# Gallus gallus SBF1, SET binding factor 1 [A0A1D5PEM8]

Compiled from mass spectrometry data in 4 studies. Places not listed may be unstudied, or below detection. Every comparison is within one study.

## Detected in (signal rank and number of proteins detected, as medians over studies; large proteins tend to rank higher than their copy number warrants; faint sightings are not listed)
• bursa of Fabricius (Gallus gallus with Reticuloendotheliosis virus)  no. 1100 of 5600 (1 study)
• brain  no. 2800 of 6300 (1 study)
• DT40 cells  no. 3400 of 6100 (1 study)

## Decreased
• day 6 vs day 1 of chondrogenic culture [chondrogenic micromass cultures from chicken embryonic limb bud chondroprogenitor cells]: 1.7-fold (n=3)